== ydiU Protein nucleotidyltransferase YdiU, Pseudomonas aeruginosa ==

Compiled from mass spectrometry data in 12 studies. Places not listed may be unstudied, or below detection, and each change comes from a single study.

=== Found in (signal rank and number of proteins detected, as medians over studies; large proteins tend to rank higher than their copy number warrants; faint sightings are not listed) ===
cultured cells — #1800 of 3300 (9 studies, middle half 1500 to 2200)
cultured cells (Pseudomonas aeruginosa with Pseudomonas phage WCHPA-P1) — #2100 of 3400 (1 study)

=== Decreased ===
oxaborole-resistant mutant 7 vs wild type [Pseudomonas aeruginosa cultured in LB medium to early stationary phase]: 2-fold (n=4)
oxaborole-resistant mutant 10 vs wild type [Pseudomonas aeruginosa cultured in LB medium to early stationary phase]: 1.8-fold (n=4)
oxaborole-resistant mutant 11 vs wild type [Pseudomonas aeruginosa cultured in LB medium to early stationary phase]: 1.6-fold (n=4)

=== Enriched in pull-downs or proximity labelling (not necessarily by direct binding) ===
heme probe IW39 vs DMSO, cells grown in minimal medium [probe-labelled, biotin-enriched proteins from Pseudomonas aeruginosa PAO1 cells]: 2.7-fold (n=4)